**Protein composition of abundant-protein-depleted blood plasma from healthy adult humans [1-465 of 1395]**

Blood plasma from healthy adult volunteers, recruited as controls for a systemic mastocytosis biomarker study, was passed through immunoaffinity columns that remove the twelve most abundant plasma proteins. The remaining proteins were digested with trypsin and measured by data-independent (SWATH) mass spectrometry. Depletion lets less abundant proteins be seen, but it distorts the natural proportions of plasma proteins.

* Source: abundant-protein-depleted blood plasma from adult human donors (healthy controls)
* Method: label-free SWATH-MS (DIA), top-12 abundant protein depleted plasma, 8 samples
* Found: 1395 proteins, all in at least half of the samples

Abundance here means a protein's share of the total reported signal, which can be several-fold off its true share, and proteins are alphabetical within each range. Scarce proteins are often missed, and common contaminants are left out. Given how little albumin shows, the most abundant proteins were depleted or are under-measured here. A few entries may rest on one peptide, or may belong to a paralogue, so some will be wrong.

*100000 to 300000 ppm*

| gene name | protein |
| --- | --- |
| ALB | Albumin |
| C3 | Complement C3 |

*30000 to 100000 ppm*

| gene | description |
| --- | --- |
| APOA1 | Apolipoprotein A-I |
| APOB | Apolipoprotein B-100 |
| HPX | Hemopexin |

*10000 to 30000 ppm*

| gene name | protein |
| --- | --- |
| A1BG | Alpha-1B-glycoprotein |
| A2M | Alpha-2-macroglobulin |
| APOA4 | Apolipoprotein A-IV |
| CFB | Complement factor B |
| CP | Ceruloplasmin |
| F2 | Prothrombin |
| FGB | Fibrinogen beta chain |
| GC | Vitamin D-binding protein |
| ITIH2 | Inter-alpha-trypsin inhibitor heavy chain H2 |
| KNG1 | Kininogen-1 |
| SERPINA1 | Alpha-1-antitrypsin |
| SERPINA3 | Alpha-1-antichymotrypsin |
| SERPING1 | Plasma protease C1 inhibitor |

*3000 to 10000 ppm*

| gene | protein name |
| --- | --- |
| AFM | Afamin |
| AGT | Angiotensinogen |
| AHSG | Alpha-2-HS-glycoprotein |
| AMBP | Protein AMBP |
| APOA2 | Apolipoprotein A-II |
| APOE | Apolipoprotein E |
| APOH | Beta-2-glycoprotein 1 |
| AZGP1 | Zinc-alpha-2-glycoprotein |
| C4BPA | C4b-binding protein alpha chain |
| C5 | Complement C5 |
| CFH | Complement factor H |
| CLU | Clusterin |
| FGA | Fibrinogen alpha chain |
| FGG | Fibrinogen gamma chain |
| GSN | Gelsolin |
| HP | Haptoglobin |
| HRG | Histidine-rich glycoprotein |
| ITIH1 | Inter-alpha-trypsin inhibitor heavy chain H1 |
| ITIH4 | Inter-alpha-trypsin inhibitor heavy chain H4 |
| PLG | Plasminogen |
| SERPINC1 | Antithrombin-III |
| SERPIND1 | Heparin cofactor 2 |
| SERPINF2 | Alpha-2-antiplasmin |
| TF | Serotransferrin |
| TTR | Transthyretin |
| VTN | Vitronectin |

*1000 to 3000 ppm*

| gene name | protein name |
| --- | --- |
| APCS | Serum amyloid P-component |
| APOC2 | Apolipoprotein C-II |
| APOC3 | Apolipoprotein C-III |
| APOD | Apolipoprotein D |
| C1S | Complement C1s subcomponent |
| C4A | Complement C4-A |
| C6 | Complement component C6 |
| C7 | Complement component C7 |
| C8G | Complement component C8 gamma chain |
| C9 | Complement component C9 |
| CFI | Complement factor I |
| COL6A1 | Collagen alpha-1(VI) chain |
| CPN2 | Carboxypeptidase N subunit 2 |
| FN1 | Fibronectin |
| HBB | Hemoglobin subunit beta |
| IGFALS | Insulin-like growth factor-binding protein complex acid labile subunit |
| KLKB1 | Plasma kallikrein |
| LRG1 | Leucine-rich alpha-2-glycoprotein |
| LUM | Lumican |
| ORM1 | Alpha-1-acid glycoprotein 1 |
| PGLYRP2 | N-acetylmuramoyl-L-alanine amidase |
| PLEC | Plectin |
| PON1 | Serum paraoxonase/arylesterase 1 |
| PROS1 | Vitamin K-dependent protein S |
| RBP4 | Retinol-binding protein 4 |
| SERPINA4 | Kallistatin |
| SERPINF1 | Pigment epithelium-derived factor |

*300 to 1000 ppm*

| gene | name |
| --- | --- |
| AARS1 | Alanine--tRNA ligase, cytoplasmic |
| ACLY | ATP-citrate synthase |
| AHNAK | Neuroblast differentiation-associated protein AHNAK |
| APOC1 | Apolipoprotein C-I |
| APOM | Apolipoprotein M |
| ARPC2 | Actin-related protein 2/3 complex subunit 2 |
| ATP5F1A | ATP synthase F(1) complex subunit alpha, mitochondrial |
| ATRN | Attractin |
| BCHE | Cholinesterase |
| C1R | Complement C1r subcomponent |
| C2 | Complement C2 |
| C4B | Complement C4-B |
| C8A | Complement component C8 alpha chain |
| C8B | Complement component C8 beta chain |
| CAPN1 | Calpain-1 catalytic subunit |
| CCT4 | T-complex protein 1 subunit delta |
| CLEC3B | Tetranectin |
| COL6A3 | Collagen alpha-3(VI) chain |
| CPB2 | Carboxypeptidase B2 |
| DSP | Desmoplakin |
| DYNC1H1 | Cytoplasmic dynein 1 heavy chain 1 |
| ECM1 | Extracellular matrix protein 1 |
| EFTUD2 | 116 kDa U5 small nuclear ribonucleoprotein component |
| F10 | Coagulation factor X |
| F12 | Coagulation factor XII |
| F9 | Coagulation factor IX |
| FASN | Fatty acid synthase |
| FCGBP | IgGFc-binding protein |
| FCN3 | Ficolin-3 |
| FLNA | Filamin-A |
| FLNB | Filamin-B |
| FLNC | Filamin-C |
| GPLD1 | Phosphatidylinositol-glycan-specific phospholipase D |
| HBA1 | Hemoglobin subunit alpha |
| HSPG2 | Basement membrane-specific heparan sulfate proteoglycan core protein |
| IGHA1 | Immunoglobulin heavy constant alpha 1 |
| IGHG1 | Immunoglobulin heavy constant gamma 1 |
| IGKC | Immunoglobulin kappa constant |
| ITIH3 | Inter-alpha-trypsin inhibitor heavy chain H3 |
| KIF5B | Kinesin-1 heavy chain |
| LAMA4 | Laminin subunit alpha-4 |
| LARP1 | La-related protein 1 |
| LGALS3BP | Galectin-3-binding protein |
| LMNB2 | Lamin-B2 |
| LPA | Apolipoprotein(a) |
| MYH9 | Myosin-9 |
| NID1 | Nidogen-1 |
| ORM2 | Alpha-1-acid glycoprotein 2 |
| POLR2A | DNA-directed RNA polymerase II subunit RPB1 |
| PRKDC | DNA-dependent protein kinase catalytic subunit |
| PZP | Pregnancy zone protein |
| RAB7A | Ras-related protein Rab-7a |
| RUVBL2 | RuvB-like 2 |
| SERPINA6 | Corticosteroid-binding globulin |
| SERPINA7 | Thyroxine-binding globulin |
| SPTBN1 | Spectrin beta chain, non-erythrocytic 1 |
| SUGT1 | Protein SGT1 homolog |
| TLN1 | Talin-1 |
| TYMP | Thymidine phosphorylase |
| VCL | Vinculin |
| VWF | von Willebrand factor |

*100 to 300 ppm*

| gene | protein name |
| --- | --- |
| ACAA2 | 3-ketoacyl-CoA thiolase, mitochondrial |
| ACO1 | Cytoplasmic aconitate hydratase |
| ACTN1 | Alpha-actinin-1 |
| ACTN4 | Alpha-actinin-4 |
| ACY1 | Aminoacylase-1 |
| AGL | Glycogen debranching enzyme |
| AIFM1 | Apoptosis-inducing factor 1, mitochondrial |
| AKAP12 | A-kinase anchor protein 12 |
| ALDH18A1 | Delta-1-pyrroline-5-carboxylate synthase |
| ALDOA | Fructose-bisphosphate aldolase A |
| ANPEP | Aminopeptidase N |
| ANXA5 | Annexin A5 |
| ANXA6 | Annexin A6 |
| APEH | Acylamino-acid-releasing enzyme |
| APOL1 | Apolipoprotein L1 |
| ASL | Argininosuccinate lyase |
| ATIC | Bifunctional purine biosynthesis protein ATIC |
| BGN | Biglycan |
| BLVRB | Flavin reductase (NADPH) |
| BTD | Biotinidase |
| C1QC | Complement C1q subcomponent subunit C |
| C1RL | Complement C1r subcomponent-like protein |
| C4BPB | C4b-binding protein beta chain |
| CA1 | Carbonic anhydrase 1 |
| CA2 | Carbonic anhydrase 2 |
| CALU | Calumenin |
| CAND1 | Cullin-associated NEDD8-dissociated protein 1 |
| CANX | Calnexin |
| CAPN2 | Calpain-2 catalytic subunit |
| CAT | Catalase |
| CCT3 | T-complex protein 1 subunit gamma |
| CCT7 | T-complex protein 1 subunit eta |
| CCT8 | T-complex protein 1 subunit theta |
| CD14 | Monocyte differentiation antigen CD14 |
| CDC5L | Cell division cycle 5-like protein |
| CDH1 | Cadherin-1 |
| CDV3 | Protein CDV3 homolog |
| CFD | Complement factor D |
| CFHR2 | Complement factor H-related protein 2 |
| CLTA | Clathrin light chain A |
| CLTC | Clathrin heavy chain 1 |
| CNDP1 | Beta-Ala-His dipeptidase |
| CNOT1 | CCR4-NOT transcription complex subunit 1 |
| COL14A1 | Collagen alpha-1(XIV) chain |
| CPN1 | Carboxypeptidase N catalytic chain |
| CPS1 | Carbamoyl-phosphate synthase [ammonia], mitochondrial |
| CRYL1 | Lambda-crystallin homolog |
| CTNND1 | Catenin delta-1 |
| CTSD | Cathepsin D |
| CTSZ | Cathepsin Z |
| CTTN | Src substrate cortactin |
| DBH | Dopamine beta-hydroxylase |
| DDB1 | DNA damage-binding protein 1 |
| DHX15 | ATP-dependent RNA helicase DHX15 |
| DIAPH1 | Protein diaphanous homolog 1 |
| DNM1L | Dynamin-1-like protein |
| DNM2 | Dynamin-2 |
| DYNC1LI1 | Cytoplasmic dynein 1 light intermediate chain 1 |
| EEA1 | Early endosome antigen 1 |
| EEF2 | Elongation factor 2 |
| EFEMP1 | EGF-containing fibulin-like extracellular matrix protein 1 |
| EGFR | Epidermal growth factor receptor |
| ENO2 | Gamma-enolase |
| EPPK1 | Epiplakin |
| EPRS1 | Bifunctional glutamate/proline--tRNA ligase |
| ERAP1 | Endoplasmic reticulum aminopeptidase 1 |
| F11 | Coagulation factor XI |
| F13A1 | Coagulation factor XIII A chain |
| F13B | Coagulation factor XIII B chain |
| F5 | Coagulation factor V |
| FERMT3 | Fermitin family homolog 3 |
| FHOD1 | FH1/FH2 domain-containing protein 1 |
| FSCN1 | Fascin |
| FUS | RNA-binding protein FUS |
| G6PD | Glucose-6-phosphate 1-dehydrogenase |
| GANAB | Neutral alpha-glucosidase AB |
| GAPDH | Glyceraldehyde-3-phosphate dehydrogenase |
| GARS1 | Glycine--tRNA ligase |
| GART | Trifunctional purine biosynthetic protein adenosine-3 |
| GCLC | Glutamate--cysteine ligase catalytic subunit |
| GOLGB1 | Golgin subfamily B member 1 |
| GOT2 | Aspartate aminotransferase, mitochondrial |
| GPI | Glucose-6-phosphate isomerase |
| GPX3 | Glutathione peroxidase 3 |
| GTF2I | General transcription factor II-I |
| H1-0 | Histone H1.0 |
| HABP2 | Factor VII-activating protease |
| HADHA | Trifunctional enzyme subunit alpha, mitochondrial |
| HBD | Hemoglobin subunit delta |
| HGFAC | Hepatocyte growth factor activator serine protease |
| HK1 | Hexokinase-1 |
| HMGCS1 | Hydroxymethylglutaryl-CoA synthase, cytoplasmic |
| HNRNPM | Heterogeneous nuclear ribonucleoprotein M |
| HNRNPU | Heterogeneous nuclear ribonucleoprotein U |
| HSP90AA1 | Heat shock protein HSP 90-alpha |
| HSP90B1 | Endoplasmin |
| HSPA4 | Heat shock 70 kDa protein 4 |
| HSPA5 | Endoplasmic reticulum chaperone BiP |
| HSPA8 | Heat shock cognate 71 kDa protein |
| HSPA9 | Stress-70 protein, mitochondrial |
| HSPD1 | 60 kDa heat shock protein, mitochondrial |
| HYOU1 | Hypoxia up-regulated protein 1 |
| IGF2R | Cation-independent mannose-6-phosphate receptor |
| IGFBP3 | Insulin-like growth factor-binding protein 3 |
| IGHG2 | Immunoglobulin heavy constant gamma 2 |
| IGHM | Immunoglobulin heavy constant mu |
| IPO5 | Importin-5 |
| IQGAP2 | Ras GTPase-activating-like protein IQGAP2 |
| JUP | Junction plakoglobin |
| KPNB1 | Importin subunit beta-1 |
| KRT20 | Keratin, type I cytoskeletal 20 |
| KRT8 | Keratin, type II cytoskeletal 8 |
| LAMA5 | Laminin subunit alpha-5 |
| LAMB2 | Laminin subunit beta-2 |
| LAMC1 | Laminin subunit gamma-1 |
| LCAT | Phosphatidylcholine-sterol acyltransferase |
| LCP1 | Plastin-2 |
| LDHB | L-lactate dehydrogenase B chain |
| LMNA | Prelamin-A/C |
| LMNB1 | Lamin-B1 |
| LRP1 | Prolow-density lipoprotein receptor-related protein 1 |
| LTA4H | Leukotriene A-4 hydrolase |
| LTF | Lactotransferrin |
| MANF | Mesencephalic astrocyte-derived neurotrophic factor |
| MAP1B | Microtubule-associated protein 1B |
| MASP1 | Mannan-binding lectin serine protease 1 |
| MCM2 | DNA replication licensing factor MCM2 |
| MCM5 | DNA replication licensing factor MCM5 |
| MET | Hepatocyte growth factor receptor |
| MPO | Myeloperoxidase |
| MSH6 | DNA mismatch repair protein Msh6 |
| MSN | Moesin |
| MTA2 | Metastasis-associated protein MTA2 |
| MTHFD1 | C-1-tetrahydrofolate synthase, cytoplasmic |
| NAMPT | Nicotinamide phosphoribosyltransferase |
| NARS1 | Asparagine--tRNA ligase, cytoplasmic |
| NASP | Nuclear autoantigenic sperm protein |
| OLA1 | Obg-like ATPase 1 |
| P4HB | Protein disulfide-isomerase |
| PAICS | Bifunctional phosphoribosylaminoimidazole carboxylase/phosphoribosylaminoimidazole succinocarboxamide synthetase |
| PCCA | Propionyl-CoA carboxylase alpha chain, mitochondrial |
| PCCB | Propionyl-CoA carboxylase beta chain, mitochondrial |
| PCYOX1 | Prenylcysteine oxidase 1 |
| PDIA4 | Protein disulfide-isomerase A4 |
| PEPD | Xaa-Pro dipeptidase |
| PGK1 | Phosphoglycerate kinase 1 |
| PGM1 | Phosphoglucomutase-1 |
| PKM | Pyruvate kinase PKM |
| PPBP | Platelet basic protein |
| PRDX2 | Peroxiredoxin-2 |
| PRDX3 | Thioredoxin-dependent peroxide reductase, mitochondrial |
| PRKCSH | Glucosidase 2 subunit beta |
| PROZ | Vitamin K-dependent protein Z |
| PSMA5 | Proteasome subunit alpha type-5 |
| PSMA6 | Proteasome subunit alpha type-6 |
| PSMC3 | 26S proteasome regulatory subunit 6A |
| PTK2B | Protein-tyrosine kinase 2-beta |
| PTPRC | Receptor-type tyrosine-protein phosphatase C |
| PTPRF | Receptor-type tyrosine-protein phosphatase F |
| PYGB | Glycogen phosphorylase, brain form |
| QARS1 | Glutamine--tRNA ligase |
| QSOX1 | Sulfhydryl oxidase 1 |
| RARS1 | Arginine--tRNA ligase, cytoplasmic |
| RNH1 | Ribonuclease inhibitor |
| RNPEP | Aminopeptidase B |
| RO60 | RNA-binding protein RO60 |
| ROCK2 | Rho-associated protein kinase 2 |
| RPIA | Ribose-5-phosphate isomerase |
| RPL23A | Large ribosomal subunit protein uL23 |
| RPS3 | Small ribosomal subunit protein uS3 |
| RRBP1 | Ribosome-binding protein 1 |
| S100A8 | Protein S100-A8 |
| S100A9 | Protein S100-A9 |
| SCP2 | Sterol carrier protein 2 |
| SDHA | Succinate dehydrogenase [ubiquinone] flavoprotein subunit, mitochondrial |
| SELENBP1 | Methanethiol oxidase |
| SELL | L-selectin |
| SERPINA10 | Protein Z-dependent protease inhibitor |
| SERPINA5 | Plasma serine protease inhibitor |
| SHBG | Sex hormone-binding globulin |
| SMC4 | Structural maintenance of chromosomes protein 4 |
| SND1 | Staphylococcal nuclease domain-containing protein 1 |
| SOD2 | Superoxide dismutase [Mn], mitochondrial |
| SPTA1 | Spectrin alpha chain, erythrocytic 1 |
| SPTB | Spectrin beta chain, erythrocytic |
| SRRM2 | Serine/arginine repetitive matrix protein 2 |
| STAT3 | Signal transducer and activator of transcription 3 |
| STIP1 | Stress-induced-phosphoprotein 1 |
| SUPT6H | Transcription elongation factor SPT6 |
| TFRC | Transferrin receptor protein 1 |
| TGFBI | Transforming growth factor-beta-induced protein ig-h3 |
| THBS1 | Thrombospondin-1 |
| TKT | Transketolase |
| TMPO | Lamina-associated polypeptide 2, isoform alpha |
| TNXB | Tenascin-X |
| TOP2B | DNA topoisomerase 2-beta |
| TPM3 | Tropomyosin alpha-3 chain |
| TRAP1 | Heat shock protein 75 kDa, mitochondrial |
| TRIM28 | Transcription intermediary factor 1-beta |
| UBA1 | Ubiquitin-like modifier-activating enzyme 1 |
| UCHL1 | Ubiquitin carboxyl-terminal hydrolase isozyme L1 |
| UGGT1 | UDP-glucose:glycoprotein glucosyltransferase 1 |
| UGP2 | UTP--glucose-1-phosphate uridylyltransferase |
| UNC45A | Protein unc-45 homolog A |
| UTRN | Utrophin |
| VARS1 | Valine--tRNA ligase |
| VCP | Transitional endoplasmic reticulum ATPase |
| VIM | Vimentin |
| WDR1 | WD repeat-containing protein 1 |
| YARS1 | Tyrosine--tRNA ligase, cytoplasmic |
| YWHAE | 14-3-3 protein epsilon |

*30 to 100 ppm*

| gene | protein name |
| --- | --- |
| ACTBL2 | Beta-actin-like protein 2 |
| ADSS2 | Adenylosuccinate synthetase isozyme 2 |
| AK2 | Adenylate kinase 2, mitochondrial |
| AKR1B1 | Aldo-keto reductase family 1 member B1 |
| ALCAM | CD166 antigen |
| ALDH1A1 | Aldehyde dehydrogenase 1A1 |
| ALDOB | Fructose-bisphosphate aldolase B |
| ALDOC | Fructose-bisphosphate aldolase C |
| ALPL | Alkaline phosphatase, tissue-nonspecific isozyme |
| ANXA1 | Annexin A1 |
| AOC3 | Amine oxidase [copper-containing] 3 |
| APOF | Apolipoprotein F |
| ARHGAP18 | Rho GTPase-activating protein 18 |
| ARPC3 | Actin-related protein 2/3 complex subunit 3 |
| ATP6V1C1 | V-type proton ATPase subunit C 1 |
| BAG3 | BAG family molecular chaperone regulator 3 |
| BHMT | Betaine--homocysteine S-methyltransferase 1 |
| CAB39 | Calcium-binding protein 39 |
| CALR | Calreticulin |
| CAP1 | Adenylyl cyclase-associated protein 1 |
| CCAR2 | Cell cycle and apoptosis regulator protein 2 |
| CCT2 | T-complex protein 1 subunit beta |
| CCT6A | T-complex protein 1 subunit zeta |
| CD44 | CD44 antigen |
| CES1 | Liver carboxylesterase 1 |
| CFHR1 | Complement factor H-related protein 1 |
| CFP | Properdin |
| CLASP2 | CLIP-associating protein 2 |
| CMPK1 | UMP-CMP kinase |
| COL1A1 | Collagen alpha-1(I) chain |
| COL6A2 | Collagen alpha-2(VI) chain |
| CPNE1 | Copine-1 |
| CTSG | Cathepsin G |
| DAB2 | Disabled homolog 2 |
| DARS1 | Aspartate--tRNA ligase, cytoplasmic |
| DARS2 | Aspartate--tRNA ligase, mitochondrial |
| DBN1 | Drebrin |
| DCTN1 | Dynactin subunit 1 |
| DDX17 | Probable ATP-dependent RNA helicase DDX17 |
| DDX5 | Probable ATP-dependent RNA helicase DDX5 |
| DPP3 | Dipeptidyl peptidase 3 |
| ECI1 | Enoyl-CoA delta isomerase 1, mitochondrial |
| EHD3 | EH domain-containing protein 3 |
| EIF3D | Eukaryotic translation initiation factor 3 subunit D |
| EMILIN1 | EMILIN-1 |
| ERP29 | Endoplasmic reticulum resident protein 29 |
| FASTKD5 | FAST kinase domain-containing protein 5, mitochondrial |
| FBLN1 | Fibulin-1 |
| FCN2 | Ficolin-2 |
| FKBP5 | Peptidyl-prolyl cis-trans isomerase FKBP5 |
| GGH | Gamma-glutamyl hydrolase |
| GLOD4 | Glyoxalase domain-containing protein 4 |
| GLUD1 | Glutamate dehydrogenase 1, mitochondrial |
| GOT1 | Aspartate aminotransferase, cytoplasmic |
| GP1BA | Platelet glycoprotein Ib alpha chain |
| HARS1 | Histidine--tRNA ligase, cytoplasmic |
| HEXB | Beta-hexosaminidase subunit beta |
| HNRNPA2B1 | Heterogeneous nuclear ribonucleoproteins A2/B1 |
| HP1BP3 | Heterochromatin protein 1-binding protein 3 |
| IDH1 | Isocitrate dehydrogenase [NADP] cytoplasmic |
| IGF2 | Insulin-like growth factor 2 |
| ILF3 | Interleukin enhancer-binding factor 3 |
| ITGB3 | Integrin beta-3 |
| IVL | Involucrin |
| JCHAIN | Immunoglobulin J chain |
| KRT19 | Keratin, type I cytoskeletal 19 |
| L1CAM | Neural cell adhesion molecule L1 |
| LAMB1 | Laminin subunit beta-1 |
| LDHA | L-lactate dehydrogenase A chain |
| LYZ | Lysozyme C |
| MAP3K5 | Mitogen-activated protein kinase kinase kinase 5 |
| MDH1 | Malate dehydrogenase, cytoplasmic |
| MST1 | Hepatocyte growth factor-like protein |
| MYLK | Myosin light chain kinase, smooth muscle |
| MYLK2 | Myosin light chain kinase 2, skeletal/cardiac muscle |
| NES | Nestin |
| NUP98 | Nuclear pore complex protein Nup98-Nup96 |
| P08107 |  |
| PDCD11 | Protein RRP5 homolog |
| PDIA3 | Protein disulfide-isomerase A3 |
| PGD | 6-phosphogluconate dehydrogenase, decarboxylating |
| PLS3 | Plastin-3 |
| POLD2 | DNA polymerase delta subunit 2 |
| POR | NADPH--cytochrome P450 reductase |
| PPIB | Peptidyl-prolyl cis-trans isomerase B |
| PREP | Prolyl endopeptidase |
| PRG4 | Proteoglycan 4 |
| PROC | Vitamin K-dependent protein C |
| PSMB1 | Proteasome subunit beta type-1 |
| PSMD1 | 26S proteasome non-ATPase regulatory subunit 1 |
| PSMD5 | 26S proteasome non-ATPase regulatory subunit 5 |
| PTBP1 | Polypyrimidine tract-binding protein 1 |
| PTGES3 | Prostaglandin E synthase 3 |
| PYGL | Glycogen phosphorylase, liver form |
| RACK1 | Small ribosomal subunit protein RACK1 |
| RANBP1 | Ran-specific GTPase-activating protein |
| RPL15 | Large ribosomal subunit protein eL15 |
| RPL32 | Large ribosomal subunit protein eL32 |
| RPL4 | Large ribosomal subunit protein uL4 |
| RPS19 | Small ribosomal subunit protein eS19 |
| RPS20 | Small ribosomal subunit protein uS10 |
| RUFY1 | RUN and FYVE domain-containing protein 1 |
| SAA4 | Serum amyloid A-4 protein |
| SARS1 | Serine--tRNA ligase, cytoplasmic |
| SCIN | Scinderin |
| SELENOP | Selenoprotein P |
| SERBP1 | SERPINE1 mRNA-binding protein 1 |
| SERPINB1 | Leukocyte elastase inhibitor |
| SERPINB6 | Serpin B6 |
| SFN | 14-3-3 protein sigma |
| SHMT1 | Serine hydroxymethyltransferase, cytosolic |
| STXBP2 | Syntaxin-binding protein 2 |
| SYMPK | Symplekin |
| TNC | Tenascin |
| TPM1 | Tropomyosin alpha-1 chain |
| TPP2 | Tripeptidyl-peptidase 2 |
| TUBB1 | Tubulin beta-1 chain |
| TWF2 | Twinfilin-2 |
| USP5 | Ubiquitin carboxyl-terminal hydrolase 5 |
| XPO1 | Exportin-1 |
| XRCC6 | X-ray repair cross-complementing protein 6 |
| ZNF185 | Zinc finger protein 185 |

The most abundant entries are classic liver-secreted plasma proteins: complement C3, apolipoproteins, hemopexin, serpin protease inhibitors, ceruloplasmin, vitamin D-binding protein, and coagulation and fibrinolysis proteins such as prothrombin and plasminogen. Albumin, apolipoprotein A-I, fibrinogen, alpha-1-antitrypsin, transferrin and haptoglobin are among the depletion targets, so their levels here are residues of incomplete removal and understate their true plasma abundance. Haemoglobin beta most likely reflects some red cell lysis during blood handling.